**Slc33a1 Acetyl-coenzyme A transporter 1 in Mus musculus**

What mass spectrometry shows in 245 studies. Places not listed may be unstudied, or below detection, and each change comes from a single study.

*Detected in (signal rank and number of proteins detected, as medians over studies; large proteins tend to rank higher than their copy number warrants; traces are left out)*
KP-1 cells  rank 310 of 3600 (1 study)
KPK cells  rank 650 of 3700 (1 study)
pancreas  rank 1100 of 7000 (3 studies, 800 to 2000)
Paneth cells (Mus musculus with Salmonella enterica)  rank 990 of 4600 (1 study)
colon epithelium (Mus musculus with Citrobacter rodentium)  rank 1200 of 6300 (1 study)
Paneth cells  rank 1000 of 4600 (1 study)
cortical astrocytes  rank 1300 of 6500 (1 study)
NSC-34 cells  rank 1300 of 6300 (1 study)
large intestine  rank 1800 of 7300 (1 study)
kidney tubules  rank 1700 of 6100 (2 studies, 1500 to 1800)
MIN6 cells  rank 1600 of 5600 (2 studies, 1300 to 1900)
ML-1 cells  rank 1900 of 7000 (1 study)
gastric epithelial cells  rank 1600 of 4400 (1 study)
colon epithelial cells  rank 1800 of 5800 (4 studies, 1500 to 2900)
lacrimal gland  rank 940 of 1500 (1 study)
spinal cord stem cell cultures  rank 1700 of 4900 (1 study)
N9 microglia  rank 2000 of 6300 (1 study)
gonadal adipose tissue  rank 2000 of 6400 (1 study)
kidney  rank 2000 of 5800 (20 studies, middle half 1700 to 2700)
prostate  rank 1500 of 3100 (2 studies, 1400 to 1600)
hepatocytes  rank 2200 of 6600 (3 studies, 2100 to 3100)
podocytes  rank 2000 of 5500 (2 studies, 1900 to 2200)
intestine  rank 2500 of 7600 (3 studies, 480 to 4700)
pancreatic islets  rank 2200 of 5900 (5 studies, 1500 to 2700)
hepatoma cells  rank 2700 of 8600 (1 study)
glomerulus  rank 1900 of 4100 (2 studies, 1600 to 2200)
fibroblasts  rank 2600 of 7900 (1 study)
intestinal epithelial cells  rank 2600 of 7300 (1 study)
primary neurons  rank 2900 of 9200 (1 study)
liver  rank 2400 of 5600 (53 studies, middle half 2000 to 2800)
subcutaneous adipose tissue  rank 3100 of 8700 (1 study)
cultured microglia  rank 2800 of 7000 (1 study)
γδT17 cells  rank 2600 of 6100 (1 study)
kidney glomerulus  rank 3100 of 8800 (1 study)
visceral adipose tissue  rank 3100 of 8700 (1 study)
B16-F10 cells  rank 2900 of 7400 (1 study)
epididymal white adipose tissue  rank 2600 of 5900 (2 studies, 560 to 4600)
tenocytes  rank 2700 of 6200 (1 study)
MH22a cells  rank 2700 of 6300 (1 study)
forebrain  rank 3000 of 7600 (1 study)
B16 cells  rank 2600 of 5600 (1 study)
cortex  rank 2800 of 6700 (1 study)
LLC cells  rank 2600 of 5500 (1 study)
pancreatic cancer organoids  rank 2500 of 5100 (1 study)
small intestine  rank 2800 of 6000 (2 studies, 2600 to 2900)
lung fibroblasts  rank 3000 of 7100 (1 study)
brown adipose tissue  rank 3000 of 7000 (2 studies, 2700 to 3300)
splenic red pulp macrophages  rank 2900 of 6400 (1 study)
dorsal root ganglion  rank 3200 of 7600 (2 studies, 1800 to 4600)
brain endothelial cells  rank 2800 of 5800 (2 studies, 2600 to 2900)
glomeruli  rank 3600 of 9700 (1 study)
round spermatids  rank 2900 of 6100 (2 studies, 2800 to 3000)
testis  rank 2800 of 5500 (4 studies, 1200 to 3900)
Th17 cells  rank 2900 of 6000 (1 study)
ileum  rank 3000 of 6100 (1 study)
Neuro-2a cells  rank 3300 of 7200 (2 studies, 2900 to 3600)
calvarial osteoblasts  rank 2700 of 4800 (1 study)
circle of Willis  rank 2600 of 4000 (1 study)
colon  rank 3800 of 8800 (3 studies, 2900 to 4000)
osteoclasts  rank 2400 of 3500 (1 study)
IMG microglial cells  rank 3600 of 7700 (2 studies, 2800 to 4400)
Hepa 1-6 cells  rank 3200 of 6100 (2 studies, 2600 to 3900)
liver-recruited macrophages  rank 2800 of 4600 (1 study)
microglia  rank 3500 of 7000 (5 studies, 1600 to 5000)
heart  rank 3200 of 5900 (1 study)
GT1-7 cells  rank 2600 of 3700 (1 study)
sperm  rank 2900 of 4700 (2 studies, 2300 to 3500)
jejunum  rank 3700 of 7600 (2 studies, 2300 to 5100)
pancreatic cancer cells  rank 3600 of 7100 (1 study)
cerebellum  rank 3600 of 7000 (2 studies, 2600 to 4600)
BV-2 cells  rank 3900 of 8100 (1 study)
liver sinusoidal endothelial cells  rank 3500 of 6500 (1 study)
spinal cord neural stem cells  rank 3200 of 5400 (1 study)
peritoneal macrophages  rank 3700 of 6800 (1 study)
subcutaneous white adipose tissue  rank 3700 of 7100 (2 studies, 2100 to 5300)
embryonic fibroblasts  rank 3700 of 6800 (13 studies, middle half 2900 to 4300)
bEnd.3 cells  rank 3300 of 5300 (2 studies, 3200 to 3300)
gonadal white adipocytes  rank 3900 of 7600 (1 study)
cancer-associated fibroblasts  rank 3300 of 5500 (1 study)
spinal cord macrophages  rank 4100 of 8400 (1 study)
spleen  rank 4100 of 8200 (6 studies, 3000 to 5600)
Th2 cells  rank 3900 of 7200 (2 studies, 3800 to 4000)
cerebral cortex  rank 4300 of 8600 (1 study)
C2C12 cells  rank 4000 of 7200 (1 study)
Ba/F3 cells  rank 3400 of 5300 (2 studies, 3000 to 3900)
distal colon  rank 3700 of 6000 (1 study)
intestinal organoids  rank 3500 of 5300 (2 studies, 2800 to 4200)
proximal colon  rank 3700 of 5900 (1 study)
small intestine epithelium  rank 3300 of 4900 (1 study)
bone marrow  rank 4200 of 7600 (2 studies, 3100 to 5300)
hippocampus  rank 4000 of 6800 (3 studies, 2800 to 5200)
cortical neurons  rank 3900 of 6500 (2 studies, 3400 to 4400)
blood myeloid cells  rank 3800 of 6000 (1 study)
preosteoclasts  rank 3600 of 5600 (1 study)
cardiomyocytes  rank 3600 of 5500 (1 study)
stomach  rank 4300 of 7700 (3 studies, 1300 to 4400)
MutuDC cells  rank 4000 of 6400 (1 study)
NIH-3T3 cells  rank 4100 of 6800 (3 studies, 3100 to 4500)
retina  rank 4200 of 7300 (1 study)
brain  rank 4300 of 7400 (9 studies, middle half 2800 to 4700)
lung  rank 4600 of 8400 (5 studies, 3000 to 5900)
CD8+ T cells  rank 4200 of 7100 (3 studies, 4100 to 4500)
cytotoxic T cells  rank 4000 of 6000 (3 studies, 3500 to 4600)
bone marrow-derived macrophages  rank 4100 of 6300 (5 studies, 3100 to 5200)
hippocampal neurons  rank 4500 of 7300 (2 studies, 4100 to 4800)
LM3 cells  rank 4000 of 5800 (1 study)
thoracic aorta  rank 4800 of 7900 (1 study)
embryonic stem cells  rank 4500 of 7000 (4 studies, 3400 to 4800)
CD4+ T cells  rank 4600 of 7400 (2 studies, 4600 to 4700)
RAW264.7 cells  rank 4300 of 6200 (1 study)
hypothalamus  rank 4300 of 6300 (3 studies, 2600 to 4600)
striatum  rank 5000 of 8300 (2 studies, 4800 to 5200)
thalamus  rank 5200 of 8800 (1 study)
ovary  rank 5000 of 7900 (1 study)
B cells  rank 5000 of 7500 (1 study)

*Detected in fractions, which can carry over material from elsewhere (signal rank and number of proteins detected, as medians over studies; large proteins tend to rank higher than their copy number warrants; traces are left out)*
intestine, integral membranes  rank 440 of 1900 (1 study)
liver, cytoplasm  rank 1700 of 6600 (1 study)
hippocampus, synaptosomes  rank 2100 of 8100 (1 study)
cerebral cortex, synaptosomes  rank 2200 of 8100 (1 study)

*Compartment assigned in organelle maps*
endoplasmic reticulum  cortical neurons, primary neurons, kidney, liver
endoplasmic reticulum and golgi apparatus  E14TG2a cells

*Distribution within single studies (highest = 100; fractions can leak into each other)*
podocytes 100, mesangial cells 48, glomerular endothelial cells 36
kidney 100, liver 70, brain 35
kidney 100, stomach 96, liver 72, brain 68, down to bone marrow 27
fractions of 4T1 cells: 2800 g pellet 100, blebbisomes 40, motile vesicles 27, large extracellular vesicles 26, down to small extracellular vesicles 8

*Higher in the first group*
primary B cells from mouse lymph nodes | activated vs naive | 8.6-fold (n=3)
CD19+ B cells sorted from lymph nodes of adult C57BL/6 mice | LPS and IL-4 (24 h) vs naive | 4.2-fold (n=3)
B cells purified from lymph nodes of adult C57BL/6 mice | anti-CD40 (40 h) vs naive | 5.2-fold (n=3)
B cells purified from lymph nodes of adult C57BL/6 mice | anti-CD40 + IL-4 (40 h) vs naive | 4.6-fold (n=3)
B cells purified from lymph nodes of adult C57BL/6 mice | anti-IgM (40 h) vs naive | 4.5-fold (n=3)
B cells purified from lymph nodes of adult C57BL/6 mice | anti-IgM + anti-CD40 (40 h) vs naive | 3.6-fold (n=3)
B cells purified from lymph nodes of adult C57BL/6 mice | anti-IgM + anti-CD40 + IL-4 (40 h) vs naive | 3.6-fold (n=3)
primary CD4+ T cells from mice transduced with an empty vector | CD3/CD28 activation for 48 h vs non-stimulated, empty vector | 1.8-fold (n=4)
decellularized extracellular matrix of colon from mice | DSS colitis day 80 vs healthy | 2.9-fold (n=5)
mouse EPP2 pancreatic cancer cells with doxycycline-induced Cas9 | Elp3 knockout vs control, both with 50 nM rapamycin | 1.9-fold (n=5)
mouse EPP2 pancreatic cancer cells with doxycycline-induced Cas9 | 50 nM rapamycin (40 h) vs DMSO in Ctu1 knockout cells | 1.5-fold (n=5)
mouse EPP2 pancreatic cancer cells with doxycycline-induced Cas9 | 50 nM rapamycin (40 h) vs DMSO in Elp3 knockout cells | 1.6-fold (n=5)
cultured primary mouse mast cells | IgE, IL-4 and IL-33 vs untreated | 2.6-fold (n=4)
sorted male germ cells from mouse testis | zygotene vs leptotene spermatocytes | 3.6-fold (n=3)
sorted male germ cells from mouse testis | early pachytene vs zygotene spermatocytes | 2.2-fold (n=3)

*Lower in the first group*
splenic follicular B cells from mice, sorted and activated in culture with anti-IgM and IL-4 for 24 h | Myc knockout vs control | 1.8-fold (n=3)
mouse embryonic fibroblasts and early iPSC colonies during reprogramming with Yamanaka factors | day 3 vs day 0 of reprogramming, CYLD-deficient | 1.7-fold (n=3)
kidney of adult mice | unilateral ureteral obstruction vs sham operation | 15-fold (n=5)
kidney of adult male C57Bl6 mice | 30% caloric restriction vs ad libitum feeding, both with vehicle | 1.7-fold (n=5)
Slc33a1 knockout KPK mouse lung cancer cells | Slc33a1 knockout with empty vector vs Slc33a1 cDNA add-back | 39-fold (n=3)
liver of mice | liver-specific Lonp1 knockout vs wild type | 1.6-fold (n=3)
liver of mice | long-acting glucagon analogue vs vehicle, chow diet | 1.6-fold (n=4)

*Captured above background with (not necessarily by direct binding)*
streptavidin pull-downs of V5-FZD4-BioID from mouse bEnd.3 brain endothelial cells vs streptavidin pull-downs of GFP-BioID from mouse bEnd.3 brain endothelial cells | FZD4-BioID pull-down vs GFP-BioID pull-down | 86-fold (n=2)

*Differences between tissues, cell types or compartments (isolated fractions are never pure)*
extracellular vesicles from mouse 4T1 breast cancer cells | MoVes vs small EVs | 3.8-fold higher (n=3)
Mus musculus | kidney vs brain | 2.5-fold higher (n=2)
Mus musculus | kidney vs brain | 2.8-fold higher (n=2)
Mus musculus | liver vs brain | 2-fold higher (n=2)
Mus musculus | pDC vs cDC2 | 1.7-fold higher (n=4)
Mus musculus | podocytes vs endothelial cells | 2.5-fold higher (n=5)

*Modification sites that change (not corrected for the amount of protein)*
S16 phosphorylation (Q99J27): mouse 3T3-L1 adipocytes differentiated in culture | chronic insulin vs untreated, both insulin-stimulated | 3.9-fold higher (n=4)
S16 phosphorylation (Q99J27): ULK1/ULK2 double knockout mouse embryonic fibroblasts | HBSS starvation (1 h) vs fed DMEM, in ULK1-re-expressing cells | 1.8-fold lower (n=5)
S16 phosphorylation (Q99J27): mouse NMuMG mammary epithelial cells stably expressing the indicated construct | Fgfr2 lacking exon 18 overexpression vs GFP | 2.5-fold lower (n=4)
S16 phosphorylation (Q99J27): mouse NMuMG mammary epithelial cells stably expressing the indicated construct | Fgfr2 lacking exon 18 vs full-length Fgfr2 | 1.9-fold lower (n=4)
S16 phosphorylation (Q99J27): isolated pancreatic islets of mice | norepinephrine (30 min) vs untreated | 1.3-fold lower (n=3)
S42 phosphorylation (Q99J27): mouse 3T3-L1 adipocytes differentiated in culture | insulin (100 nM, 10 min) vs no insulin, in control cells | 2.3-fold lower (n=6)
S42 phosphorylation (Q99J27): mouse 3T3-L1 adipocytes differentiated in culture | insulin (100 nM, 10 min) vs no insulin, in MPQ-treated cells | 1.9-fold lower (n=4)
S42 phosphorylation (Q99J27): mouse 3T3-L1 adipocytes differentiated in culture | dexamethasone vs untreated, both unstimulated | 2-fold lower (n=4)
S42 phosphorylation (Q99J27): mouse Ba/F3 pro-B cells expressing JAK2 | JAK2 V617F vs wild-type JAK2, both untreated | 1.7-fold lower (n=4)
S42 phosphorylation (Q99J27): quiescent primary lung fibroblasts from mice, grown to confluence in culture | 450 mOsm/l medium vs 350 mOsm/l control, both at 37 °C | 1.6-fold higher (n=2)